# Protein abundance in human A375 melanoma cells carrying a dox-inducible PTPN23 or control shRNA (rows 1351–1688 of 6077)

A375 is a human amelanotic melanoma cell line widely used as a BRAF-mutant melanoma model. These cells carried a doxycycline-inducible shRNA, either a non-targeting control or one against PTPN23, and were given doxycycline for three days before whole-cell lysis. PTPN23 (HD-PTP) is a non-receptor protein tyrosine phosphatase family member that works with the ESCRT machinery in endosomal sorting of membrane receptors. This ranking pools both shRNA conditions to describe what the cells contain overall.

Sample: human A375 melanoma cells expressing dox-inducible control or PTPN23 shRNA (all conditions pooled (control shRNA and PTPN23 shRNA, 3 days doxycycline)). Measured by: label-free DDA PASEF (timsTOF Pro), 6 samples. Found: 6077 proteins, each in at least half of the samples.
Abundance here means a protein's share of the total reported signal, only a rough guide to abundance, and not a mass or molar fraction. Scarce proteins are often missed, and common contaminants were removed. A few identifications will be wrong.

  TBCD – Tubulin-specific chaperone D [Q9BTW9] | 120 ppm
  CIP2A – Protein CIP2A [Q8TCG1] | 120 ppm
  SH3KBP1 – SH3 domain-containing kinase-binding protein 1 [Q96B97] | 120 ppm
  NUP133 – Nuclear pore complex protein Nup133 [Q8WUM0] | 120 ppm
  KPNA1 – Importin subunit alpha-5 [P52294] | 120 ppm
  LGALS3BP – Galectin-3-binding protein [Q08380] | 120 ppm
  EMC1 – ER membrane protein complex subunit 1 [Q8N766] | 120 ppm
  GTF3C5 – General transcription factor 3C polypeptide 5 [Q9Y5Q8] | 120 ppm
  LIMA1 – LIM domain and actin-binding protein 1 [Q9UHB6] | 120 ppm
  TRMT6 – tRNA (adenine(58)-N(1))-methyltransferase non-catalytic subunit TRM6 [Q9UJA5] | 120 ppm
  PTPA – Serine/threonine-protein phosphatase 2A activator [Q15257] | 120 ppm
  GPAA1 – GPI-anchor transamidase component GPAA1 [O43292] | 120 ppm
  PLOD1 – Procollagen-lysine,2-oxoglutarate 5-dioxygenase 1 [Q02809] | 120 ppm
  COX5B – Cytochrome c oxidase subunit 5B, mitochondrial [P10606] | 120 ppm
  NSFL1C – NSFL1 cofactor p47 [Q9UNZ2] | 120 ppm
  EIF3J – Eukaryotic translation initiation factor 3 subunit J [O75822] | 120 ppm
  POLA1 – DNA polymerase alpha catalytic subunit [P09884] | 120 ppm
  CENPF – Centromere protein F [P49454] | 120 ppm
  RNPS1 – RNA-binding protein with serine-rich domain 1 [Q15287] | 120 ppm
  DIABLO – Diablo IAP-binding mitochondrial protein [Q9NR28] | 120 ppm
  PAFAH1B3 – Platelet-activating factor acetylhydrolase IB subunit alpha1 [Q15102] | 120 ppm
  TM9SF2 – Transmembrane 9 superfamily member 2 [Q99805] | 120 ppm
  SDF4 – 45 kDa calcium-binding protein [Q9BRK5] | 120 ppm
  CEP170 – Centrosomal protein of 170 kDa [Q5SW79] | 110 ppm
  POP1 – Ribonucleases P/MRP protein subunit POP1 [Q99575] | 110 ppm
  SRPRB – Signal recognition particle receptor subunit beta [Q9Y5M8] | 110 ppm
  OCIAD1 – OCIA domain-containing protein 1 [Q9NX40] | 110 ppm
  CALD1 – Caldesmon [Q05682] | 110 ppm
  GNB1 – Guanine nucleotide-binding protein G(I)/G(S)/G(T) subunit beta-1 [P62873] | 110 ppm
  ARPC3 – Actin-related protein 2/3 complex subunit 3 [O15145] | 110 ppm
  NXF1 – Nuclear RNA export factor 1 [Q9UBU9] | 110 ppm
  NDUFS3 – NADH dehydrogenase [ubiquinone] iron-sulfur protein 3, mitochondrial [O75489] | 110 ppm
  ANXA7 – Annexin A7 [P20073] | 110 ppm
  SLC12A2 – Solute carrier family 12 member 2 [P55011] | 110 ppm
  PFDN1 – Prefoldin subunit 1 [O60925] | 110 ppm
  OSBP – Oxysterol-binding protein 1 [P22059] | 110 ppm
  MAP1B – Microtubule-associated protein 1B [P46821] | 110 ppm
  COG7 – Conserved oligomeric Golgi complex subunit 7 [P83436] | 110 ppm
  NEDD4L – E3 ubiquitin-protein ligase NEDD4-like [Q96PU5] | 110 ppm
  USO1 – General vesicular transport factor p115 [O60763] | 110 ppm
  SLC25A11 – Mitochondrial 2-oxoglutarate/malate carrier protein [Q02978] | 110 ppm
  NUP188 – Nucleoporin NUP188 [Q5SRE5] | 110 ppm
  DCUN1D5 – DCN1-like protein 5 [Q9BTE7] | 110 ppm
  NNT – NAD(P) transhydrogenase, mitochondrial [Q13423] | 110 ppm
  POLR1E – DNA-directed RNA polymerase I subunit RPA49 [Q9GZS1] | 110 ppm
  CBX5 – Chromobox protein homolog 5 [P45973] | 110 ppm
  TNKS1BP1 – 182 kDa tankyrase-1-binding protein [Q9C0C2] | 110 ppm
  MAGED2 – Melanoma-associated antigen D2 [Q9UNF1] | 110 ppm
  SNX2 – Sorting nexin-2 [O60749] | 110 ppm
  CAST – Calpastatin [P20810] | 110 ppm
  SHC1 – SHC-transforming protein 1 [P29353] | 110 ppm
  WDHD1 – WD repeat and HMG-box DNA-binding protein 1 [O75717] | 110 ppm
  PPIF – Peptidyl-prolyl cis-trans isomerase F, mitochondrial [P30405] | 110 ppm
  PDCD5 – Programmed cell death protein 5 [O14737] | 110 ppm
  CCT6B – T-complex protein 1 subunit zeta-2 [Q92526] | 110 ppm
  EXOC2 – Exocyst complex component 2 [Q96KP1] | 110 ppm
  CPSF7 – Cleavage and polyadenylation specificity factor subunit 7 [Q8N684] | 110 ppm
  APOBEC3B – DNA dC->dU-editing enzyme APOBEC-3B [Q9UH17] | 110 ppm
  LUC7L3 – Luc7-like protein 3 [O95232] | 110 ppm
  PWP1 – Periodic tryptophan protein 1 homolog [Q13610] | 110 ppm
  WNK1 – Serine/threonine-protein kinase WNK1 [Q9H4A3] | 110 ppm
  CSK – Tyrosine-protein kinase CSK [P41240] | 110 ppm
  ITGA3 – Integrin alpha-3 [P26006] | 110 ppm
  KYNU – Kynureninase [Q16719] | 110 ppm
  USP10 – Ubiquitin carboxyl-terminal hydrolase 10 [Q14694] | 110 ppm
  AFG3L2 – Mitochondrial inner membrane m-AAA protease component AFG3L2 [Q9Y4W6] | 110 ppm
  DDX31 – ATP-dependent DNA helicase DDX31 [Q9H8H2] | 110 ppm
  PPFIBP1 – Liprin-beta-1 [Q86W92] | 110 ppm
  SLTM – SAFB-like transcription modulator [Q9NWH9] | 110 ppm
  MCTS1 – Malignant T-cell-amplified sequence 1 [Q9ULC4] | 110 ppm
  APEH – Acylamino-acid-releasing enzyme [P13798] | 110 ppm
  TMEM214 – Transmembrane protein 214 [Q6NUQ4] | 110 ppm
  TEX10 – Testis-expressed protein 10 [Q9NXF1] | 110 ppm
  RPF2 – Ribosome production factor 2 homolog [Q9H7B2] | 110 ppm
  RTN3 – Reticulon-3 [O95197] | 110 ppm
  OGFOD1 – Prolyl 3-hydroxylase OGFOD1 [Q8N543] | 110 ppm
  CPSF3 – Cleavage and polyadenylation specificity factor subunit 3 [Q9UKF6] | 110 ppm
  CD74 – HLA class II histocompatibility antigen gamma chain [P04233] | 110 ppm
  MTHFD2 – Bifunctional methylenetetrahydrofolate dehydrogenase/cyclohydrolase, mitochondrial [P13995] | 110 ppm
  UQCRH – Cytochrome b-c1 complex subunit 6, mitochondrial [P07919] | 110 ppm
  TATDN1 – Deoxyribonuclease TATDN1 [Q6P1N9] | 110 ppm
  XPO7 – Exportin-7 [Q9UIA9] | 110 ppm
  CAPZA2 – F-actin-capping protein subunit alpha-2 [P47755] | 110 ppm
  YLPM1 – YLP motif-containing protein 1 [P49750] | 110 ppm
  RDX – Radixin [P35241] | 110 ppm
  ARL8A – ADP-ribosylation factor-like protein 8A [Q96BM9] | 110 ppm
  SNX27 – Sorting nexin-27 [Q96L92] | 110 ppm
  EMD – Emerin [P50402] | 110 ppm
  FXR1 – RNA-binding protein FXR1 [P51114] | 110 ppm
  PRKAA1 – 5'-AMP-activated protein kinase catalytic subunit alpha-1 [Q13131] | 110 ppm
  HSPB1 – Heat shock protein beta-1 [P04792] | 110 ppm
  NFKB1 – Nuclear factor NF-kappa-B p105 subunit [P19838] | 110 ppm
  PRPF3 – U4/U6 small nuclear ribonucleoprotein Prp3 [O43395] | 110 ppm
  ATP5PB – ATP synthase peripheral stalk subunit b, mitochondrial [P24539] | 110 ppm
  SKIC8 – Superkiller complex protein 8 [Q9GZS3] | 110 ppm
  NIBAN1 – Protein Niban 1 [Q9BZQ8] | 110 ppm
  SNW1 – SNW domain-containing protein 1 [Q13573] | 110 ppm
  IMPDH1 – Inosine-5'-monophosphate dehydrogenase 1 [P20839] | 110 ppm
  NMD3 – 60S ribosomal export protein NMD3 [Q96D46] | 110 ppm
  SPAG9 – C-Jun-amino-terminal kinase-interacting protein 4 [O60271] | 110 ppm
  BTF3L4 – Transcription factor BTF3 homolog 4 [Q96K17] | 110 ppm
  THOP1 – Thimet oligopeptidase [P52888] | 110 ppm
  TMOD3 – Tropomodulin-3 [Q9NYL9] | 110 ppm
  GRSF1 – G-rich sequence factor 1 [Q12849] | 110 ppm
  COPG2 – Coatomer subunit gamma-2 [Q9UBF2] | 110 ppm
  ZNF207 – BUB3-interacting and GLEBS motif-containing protein ZNF207 [O43670] | 110 ppm
  UTP4 – U3 small nucleolar RNA-associated protein 4 homolog [Q969X6] | 110 ppm
  ACAT1 – Acetyl-CoA acetyltransferase, mitochondrial [P24752] | 110 ppm
  ZYX – Zyxin [Q15942] | 110 ppm
  IGF2BP3 – Insulin-like growth factor 2 mRNA-binding protein 3 [O00425] | 110 ppm
  KNTC1 – Kinetochore-associated protein 1 [P50748] | 110 ppm
  TTLL12 – Tubulin--tyrosine ligase-like protein 12 [Q14166] | 110 ppm
  AKR7A2 – Aflatoxin B1 aldehyde reductase member 2 [O43488] | 110 ppm
  METAP2 – Methionine aminopeptidase 2 [P50579] | 110 ppm
  DCUN1D3 – DCN1-like protein 3 [Q8IWE4] | 110 ppm
  BCL2L13 – Bcl-2-like protein 13 [Q9BXK5] | 110 ppm
  WDR75 – WD repeat-containing protein 75 [Q8IWA0] | 110 ppm
  XAB2 – Pre-mRNA-splicing factor SYF1 [Q9HCS7] | 110 ppm
  NAA50 – N-alpha-acetyltransferase 50 [Q9GZZ1] | 110 ppm
  SYMPK – Symplekin [Q92797] | 110 ppm
  AMPD2 – AMP deaminase 2 [Q01433] | 110 ppm
  TRIP6 – Thyroid receptor-interacting protein 6 [Q15654] | 110 ppm
  FRG1 – Protein FRG1 [Q14331] | 100 ppm
  GYS1 – Glycogen [starch] synthase, muscle [P13807] | 100 ppm
  SARNP – SAP domain-containing ribonucleoprotein [P82979] | 100 ppm
  EPHX1 – Epoxide hydrolase 1 [P07099] | 100 ppm
  DENR – Density-regulated protein [O43583] | 100 ppm
  XPOT – Exportin-T [O43592] | 100 ppm
  VPS4A – Vacuolar protein sorting-associated protein 4A [Q9UN37] | 100 ppm
  NANS – N-acetylneuraminate-9-phosphate synthase [Q9NR45] | 100 ppm
  DUS2 – tRNA-dihydrouridine(20) synthase [NAD(P)+]-like [Q9NX74] | 100 ppm
  DIMT1 – Dimethyladenosine transferase [Q9UNQ2] | 100 ppm
  PRPF31 – U4/U6 small nuclear ribonucleoprotein Prp31 [Q8WWY3] | 100 ppm
  ERAP1 – Endoplasmic reticulum aminopeptidase 1 [Q9NZ08] | 100 ppm
  SRSF10 – Serine/arginine-rich splicing factor 10 [O75494] | 100 ppm
  OAS3 – 2'-5'-oligoadenylate synthase 3 [Q9Y6K5] | 100 ppm
  PPIH – Peptidyl-prolyl cis-trans isomerase H [O43447] | 100 ppm
  NOL11 – Nucleolar protein 11 [Q9H8H0] | 100 ppm
  SMARCB1 – SWI/SNF-related matrix-associated actin-dependent regulator of chromatin subfamily B member 1 [Q12824] | 100 ppm
  APRT – Adenine phosphoribosyltransferase [P07741] | 100 ppm
  HLA-DPA1 – HLA class II histocompatibility antigen, DP alpha 1 chain [P20036] | 100 ppm
  CDC73 – Parafibromin [Q6P1J9] | 100 ppm
  YME1L1 – ATP-dependent zinc metalloprotease YME1L1 [Q96TA2] | 100 ppm
  UBE4B – Ubiquitin conjugation factor E4 B [O95155] | 100 ppm
  ACADM – Medium-chain specific acyl-CoA dehydrogenase, mitochondrial [P11310] | 100 ppm
  SRP14 – Signal recognition particle 14 kDa protein [P37108] | 100 ppm
  NOL10 – Nucleolar protein 10 [Q9BSC4] | 100 ppm
  WDR44 – WD repeat-containing protein 44 [Q5JSH3] | 100 ppm
  CRNKL1 – Crooked neck-like protein 1 [Q9BZJ0] | 100 ppm
  UNC45A – Protein unc-45 homolog A [Q9H3U1] | 100 ppm
  ZPR1 – Zinc finger protein ZPR1 [O75312] | 100 ppm
  ITGB4 – Integrin beta-4 [P16144] | 100 ppm
  PDE1C – Dual specificity calcium/calmodulin-dependent 3',5'-cyclic nucleotide phosphodiesterase 1C [Q14123] | 100 ppm
  CUL3 – Cullin-3 [Q13618] | 100 ppm
  M6PR – Cation-dependent mannose-6-phosphate receptor [P20645] | 100 ppm
  PRP4K – Serine/threonine-protein kinase PRP4 homolog [Q13523] | 100 ppm
  DHX38 – Pre-mRNA-splicing factor ATP-dependent RNA helicase PRP16 [Q92620] | 100 ppm
  ZFR – Zinc finger RNA-binding protein [Q96KR1] | 100 ppm
  MPHOSPH10 – U3 small nucleolar ribonucleoprotein protein MPP10 [O00566] | 100 ppm
  VASP – Vasodilator-stimulated phosphoprotein [P50552] | 100 ppm
  CPT1A – Carnitine O-palmitoyltransferase 1, liver isoform [P50416] | 100 ppm
  SAP18 – Histone deacetylase complex subunit SAP18 [O00422] | 100 ppm
  CTNNBL1 – Beta-catenin-like protein 1 [Q8WYA6] | 100 ppm
  MPI – Mannose-6-phosphate isomerase [P34949] | 100 ppm
  PDCD10 – Programmed cell death protein 10 [Q9BUL8] | 100 ppm
  NPLOC4 – Nuclear protein localization protein 4 homolog [Q8TAT6] | 100 ppm
  HGS – Hepatocyte growth factor-regulated tyrosine kinase substrate [O14964] | 100 ppm
  RAE1 – mRNA export factor RAE1 [P78406] | 100 ppm
  CAPS – Calcyphosin [Q13938] | 100 ppm
  GMFB – Glia maturation factor beta [P60983] | 100 ppm
  ARRB1 – Beta-arrestin-1 [P49407] | 100 ppm
  ATP5PD – ATP synthase peripheral stalk subunit d, mitochondrial [O75947] | 100 ppm
  TJP2 – Tight junction protein 2 [Q9UDY2] | 100 ppm
  MYCBP – c-Myc-binding protein [Q99417] | 99 ppm
  CD9 – CD9 antigen [P21926] | 99 ppm
  WDR46 – WD repeat-containing protein 46 [O15213] | 99 ppm
  NUP107 – Nuclear pore complex protein Nup107 [P57740] | 99 ppm
  POMK – Protein O-mannose kinase [Q9H5K3] | 99 ppm
  AKT3 – RAC-gamma serine/threonine-protein kinase [Q9Y243] | 99 ppm
  SMARCC2 – SWI/SNF complex subunit SMARCC2 [Q8TAQ2] | 99 ppm
  PSMD9 – 26S proteasome non-ATPase regulatory subunit 9 [O00233] | 99 ppm
  NUCB1 – Nucleobindin-1 [Q02818] | 99 ppm
  ZRANB2 – Zinc finger Ran-binding domain-containing protein 2 [O95218] | 99 ppm
  GRWD1 – Glutamate-rich WD repeat-containing protein 1 [Q9BQ67] | 98 ppm
  SPAG5 – Sperm-associated antigen 5 [Q96R06] | 98 ppm
  NIT2 – Omega-amidase NIT2 [Q9NQR4] | 98 ppm
  LYPLA1 – Acyl-protein thioesterase 1 [O75608] | 98 ppm
  RFC5 – Replication factor C subunit 5 [P40937] | 98 ppm
  VTA1 – Vacuolar protein sorting-associated protein VTA1 homolog [Q9NP79] | 98 ppm
  WBP11 – WW domain-binding protein 11 [Q9Y2W2] | 98 ppm
  RALA – Ras-related protein Ral-A [P11233] | 98 ppm
  RAB1B – Ras-related protein Rab-1B [Q9H0U4] | 98 ppm
  ZNF326 – DBIRD complex subunit ZNF326 [Q5BKZ1] | 98 ppm
  B2M – Beta-2-microglobulin [P61769] | 97 ppm
  UBE2D2 – Ubiquitin-conjugating enzyme E2 D2 [P62837] | 97 ppm
  TNPO3 – Transportin-3 [Q9Y5L0] | 97 ppm
  METTL3 – N(6)-adenosine-methyltransferase catalytic subunit METTL3 [Q86U44] | 97 ppm
  COPS4 – COP9 signalosome complex subunit 4 [Q9BT78] | 97 ppm
  SPCS2 – Signal peptidase complex subunit 2 [Q15005] | 97 ppm
  MTR – Methionine synthase [Q99707] | 97 ppm
  PANK4 – 4'-phosphopantetheine phosphatase [Q9NVE7] | 97 ppm
  CARM1 – Histone-arginine methyltransferase CARM1 [Q86X55] | 97 ppm
  DHFR – Dihydrofolate reductase [P00374] | 97 ppm
  PYCR2 – Pyrroline-5-carboxylate reductase 2 [Q96C36] | 97 ppm
  YAP1 – Transcriptional coactivator YAP1 [P46937] | 97 ppm
  UBQLN1 – Ubiquilin-1 [Q9UMX0] | 96 ppm
  DAP3 – Small ribosomal subunit protein mS29 [P51398] | 96 ppm
  LIMCH1 – LIM and calponin homology domains-containing protein 1 [Q9UPQ0] | 96 ppm
  GEMIN4 – Gem-associated protein 4 [P57678] | 96 ppm
  NDUFA9 – NADH dehydrogenase [ubiquinone] 1 alpha subcomplex subunit 9, mitochondrial [Q16795] | 96 ppm
  NOB1 – RNA-binding protein NOB1 [Q9ULX3] | 96 ppm
  EPS15L1 – Epidermal growth factor receptor substrate 15-like 1 [Q9UBC2] | 96 ppm
  PIR – Pirin [O00625] | 96 ppm
  COPS6 – COP9 signalosome complex subunit 6 [Q7L5N1] | 95 ppm
  UHRF1 – E3 ubiquitin-protein ligase UHRF1 [Q96T88] | 95 ppm
  CHMP4B – Charged multivesicular body protein 4b [Q9H444] | 95 ppm
  POFUT1 – GDP-fucose protein O-fucosyltransferase 1 [Q9H488] | 95 ppm
  DNTTIP2 – Deoxynucleotidyltransferase terminal-interacting protein 2 [Q5QJE6] | 95 ppm
  EIF1AX – Eukaryotic translation initiation factor 1A, X-chromosomal [P47813] | 95 ppm
  GGCT – Gamma-glutamylcyclotransferase [O75223] | 95 ppm
  HCCS – Holocytochrome c-type synthase [P53701] | 95 ppm
  EEF1E1 – Eukaryotic translation elongation factor 1 epsilon-1 [O43324] | 95 ppm
  SIPA1 – Signal-induced proliferation-associated protein 1 [Q96FS4] | 94 ppm
  MMS19 – MMS19 nucleotide excision repair protein homolog [Q96T76] | 94 ppm
  FDPS – Farnesyl pyrophosphate synthase [P14324] | 94 ppm
  DDX39B – Spliceosome RNA helicase DDX39B [Q13838] | 94 ppm
  HMG20A – High mobility group protein 20A [Q9NP66] | 94 ppm
  MBNL2 – Muscleblind-like protein 2 [Q5VZF2] | 94 ppm
  IFIT5 – Interferon-induced protein with tetratricopeptide repeats 5 [Q13325] | 94 ppm
  JPT1 – Jupiter microtubule associated homolog 1 [Q9UK76] | 94 ppm
  CAPN7 – Calpain-7 [Q9Y6W3] | 94 ppm
  BAG3 – BAG family molecular chaperone regulator 3 [O95817] | 94 ppm
  LETMD1 – LETM1 domain-containing protein 1 [Q6P1Q0] | 94 ppm
  CHMP1A – Charged multivesicular body protein 1a [Q9HD42] | 94 ppm
  TUBGCP2 – Gamma-tubulin complex component 2 [Q9BSJ2] | 94 ppm
  GATAD2A – Transcriptional repressor p66-alpha [Q86YP4] | 94 ppm
  GATD3B – Putative glutamine amidotransferase-like class 1 domain-containing protein 3B, mitochondrial [A0A0B4J2D5] | 94 ppm
  RFC2 – Replication factor C subunit 2 [P35250] | 94 ppm
  HLA-DQB1 – HLA class II histocompatibility antigen, DQ beta 1 chain [P01920] | 93 ppm
  BRD4 – Bromodomain-containing protein 4 [O60885] | 93 ppm
  CLIP1 – CAP-Gly domain-containing linker protein 1 [P30622] | 93 ppm
  POLR1A – DNA-directed RNA polymerase I subunit RPA1 [O95602] | 93 ppm
  ME2 – NAD-dependent malic enzyme, mitochondrial [P23368] | 93 ppm
  MRPL38 – Large ribosomal subunit protein mL38 [Q96DV4] | 93 ppm
  DAZAP1 – DAZ-associated protein 1 [Q96EP5] | 93 ppm
  ACY1 – Aminoacylase-1 [Q03154] | 93 ppm
  LBR – Delta(14)-sterol reductase LBR [Q14739] | 93 ppm
  WDR43 – WD repeat-containing protein 43 [Q15061] | 92 ppm
  IQGAP3 – Ras GTPase-activating-like protein IQGAP3 [Q86VI3] | 92 ppm
  MPST – 3-mercaptopyruvate sulfurtransferase [P25325] | 92 ppm
  SSH1 – Protein phosphatase Slingshot homolog 1 [Q8WYL5] | 92 ppm
  SHMT1 – Serine hydroxymethyltransferase, cytosolic [P34896] | 92 ppm
  PARN – Poly(A)-specific ribonuclease PARN [O95453] | 92 ppm
  TSFM – Elongation factor Ts, mitochondrial [P43897] | 92 ppm
  VPS29 – Vacuolar protein sorting-associated protein 29 [Q9UBQ0] | 92 ppm
  ATAD1 – Outer mitochondrial transmembrane helix translocase [Q8NBU5] | 92 ppm
  PSMD5 – 26S proteasome non-ATPase regulatory subunit 5 [Q16401] | 92 ppm
  RABGGTA – Geranylgeranyl transferase type-2 subunit alpha [Q92696] | 91 ppm
  PTGES2 – Prostaglandin E synthase 2 [Q9H7Z7] | 91 ppm
  HECTD1 – E3 ubiquitin-protein ligase HECTD1 [Q9ULT8] | 91 ppm
  DYNC1LI1 – Cytoplasmic dynein 1 light intermediate chain 1 [Q9Y6G9] | 91 ppm
  LGALS3 – Galectin-3 [P17931] | 91 ppm
  RUSF1 – RUS family member 1 [Q96GQ5] | 91 ppm
  WDR18 – WD repeat-containing protein 18 [Q9BV38] | 91 ppm
  SLC38A2 – Sodium-coupled neutral amino acid symporter 2 [Q96QD8] | 91 ppm
  SRSF2 – Serine/arginine-rich splicing factor 2 [Q01130] | 91 ppm
  SPARC – SPARC [P09486] | 91 ppm
  PAK1IP1 – p21-activated protein kinase-interacting protein 1 [Q9NWT1] | 91 ppm
  RCOR3 – REST corepressor 3 [Q9P2K3] | 91 ppm
  TIMP3 – Metalloproteinase inhibitor 3 [P35625] | 91 ppm
  DOCK7 – Dedicator of cytokinesis protein 7 [Q96N67] | 91 ppm
  TASOR – Protein TASOR [Q9UK61] | 90 ppm
  NHP2 – H/ACA ribonucleoprotein complex subunit 2 [Q9NX24] | 90 ppm
  BCAS2 – Pre-mRNA-splicing factor SPF27 [O75934] | 90 ppm
  GAR1 – H/ACA ribonucleoprotein complex subunit 1 [Q9NY12] | 90 ppm
  FARP1 – FERM, ARHGEF and pleckstrin domain-containing protein 1 [Q9Y4F1] | 90 ppm
  TUBGCP3 – Gamma-tubulin complex component 3 [Q96CW5] | 90 ppm
  MCAM – Cell surface glycoprotein MUC18 [P43121] | 90 ppm
  PUM1 – Pumilio homolog 1 [Q14671] | 90 ppm
  UBLCP1 – Ubiquitin-like domain-containing CTD phosphatase 1 [Q8WVY7] | 89 ppm
  DPP3 – Dipeptidyl peptidase 3 [Q9NY33] | 89 ppm
  RNMT – mRNA cap guanine-N(7) methyltransferase [O43148] | 89 ppm
  PFN2 – Profilin-2 [P35080] | 89 ppm
  KDM1A – Lysine-specific histone demethylase 1A [O60341] | 88 ppm
  ITGA6 – Integrin alpha-6 [P23229] | 88 ppm
  RFC4 – Replication factor C subunit 4 [P35249] | 88 ppm
  SLC26A2 – Sulfate transporter [P50443] | 88 ppm
  DTD1 – D-aminoacyl-tRNA deacylase 1 [Q8TEA8] | 88 ppm
  LRRC40 – Leucine-rich repeat-containing protein 40 [Q9H9A6] | 88 ppm
  PICALM – Phosphatidylinositol-binding clathrin assembly protein [Q13492] | 88 ppm
  USP24 – Ubiquitin carboxyl-terminal hydrolase 24 [Q9UPU5] | 88 ppm
  EPS8L2 – Epidermal growth factor receptor kinase substrate 8-like protein 2 [Q9H6S3] | 88 ppm
  RNF40 – E3 ubiquitin-protein ligase BRE1B [O75150] | 87 ppm
  CCAR1 – Cell division cycle and apoptosis regulator protein 1 [Q8IX12] | 87 ppm
  GOLGA3 – Golgin subfamily A member 3 [Q08378] | 87 ppm
  CRKL – Crk-like protein [P46109] | 87 ppm
  SLC39A14 – Metal cation symporter ZIP14 [Q15043] | 87 ppm
  PAF1 – RNA polymerase II-associated factor 1 homolog [Q8N7H5] | 87 ppm
  PUS1 – Pseudouridylate synthase 1 homolog [Q9Y606] | 87 ppm
  NCOA5 – Nuclear receptor coactivator 5 [Q9HCD5] | 87 ppm
  VPS33B – Vacuolar protein sorting-associated protein 33B [Q9H267] | 87 ppm
  PAIP1 – Polyadenylate-binding protein-interacting protein 1 [Q9H074] | 87 ppm
  DNAJC5 – DnaJ homolog subfamily C member 5 [Q9H3Z4] | 87 ppm
  HLA-DPB1 – HLA class II histocompatibility antigen, DP beta 1 chain [P04440] | 87 ppm
  NUFIP2 – FMR1-interacting protein NUFIP2 [Q7Z417] | 87 ppm
  PDP1 – [Pyruvate dehydrogenase [acetyl-transferring]]-phosphatase 1, mitochondrial [Q9P0J1] | 86 ppm
  NSA2 – Ribosome biogenesis protein NSA2 homolog [O95478] | 86 ppm
  PDLIM7 – PDZ and LIM domain protein 7 [Q9NR12] | 86 ppm
  MRPS34 – Small ribosomal subunit protein mS34 [P82930] | 86 ppm
  NUP50 – Nuclear pore complex protein Nup50 [Q9UKX7] | 86 ppm
  MAGEC2 – Melanoma-associated antigen C2 [Q9UBF1] | 86 ppm
  FADD – FAS-associated death domain protein [Q13158] | 86 ppm
  PQBP1 – Polyglutamine-binding protein 1 [O60828] | 86 ppm
  IDH3G – Isocitrate dehydrogenase [NAD] subunit gamma, mitochondrial [P51553] | 86 ppm
  TFAM – Transcription factor A, mitochondrial [Q00059] | 86 ppm
  PLK1 – Serine/threonine-protein kinase PLK1 [P53350] | 85 ppm
  GRB2 – Growth factor receptor-bound protein 2 [P62993] | 85 ppm
  IGF2R – Cation-independent mannose-6-phosphate receptor [P11717] | 85 ppm
  DDB2 – DNA damage-binding protein 2 [Q92466] | 85 ppm
  LSM2 – U6 snRNA-associated Sm-like protein LSm2 [Q9Y333] | 85 ppm
  GRHPR – Glyoxylate reductase/hydroxypyruvate reductase [Q9UBQ7] | 85 ppm
  TIMM50 – Mitochondrial import inner membrane translocase subunit TIM50 [Q3ZCQ8] | 85 ppm
  SURF6 – Surfeit locus protein 6 [O75683] | 85 ppm
  SF3B6 – Splicing factor 3B subunit 6 [Q9Y3B4] | 85 ppm
  NDUFV1 – NADH dehydrogenase [ubiquinone] flavoprotein 1, mitochondrial [P49821] | 85 ppm
  WDR26 – WD repeat-containing protein 26 [Q9H7D7] | 85 ppm
  ACOT9 – Acyl-coenzyme A thioesterase 9, mitochondrial [Q9Y305] | 84 ppm
  GFPT2 – Glutamine--fructose-6-phosphate aminotransferase [isomerizing] 2 [O94808] | 84 ppm
  PCNP – PEST proteolytic signal-containing nuclear protein [Q8WW12] | 84 ppm
  PC – Pyruvate carboxylase, mitochondrial [P11498] | 84 ppm
  CAVIN3 – Caveolae-associated protein 3 [Q969G5] | 84 ppm
  RAB34 – Ras-related protein Rab-34 [Q9BZG1] | 84 ppm
  PGM3 – Phosphoacetylglucosamine mutase [O95394] | 84 ppm
  SCRN1 – Secernin-1 [Q12765] | 84 ppm
  PMM2 – Phosphomannomutase 2 [O15305] | 84 ppm
  NFKB2 – Nuclear factor NF-kappa-B p100 subunit [Q00653] | 84 ppm
  FHOD1 – FH1/FH2 domain-containing protein 1 [Q9Y613] | 84 ppm
  NENF – Neudesin [Q9UMX5] | 84 ppm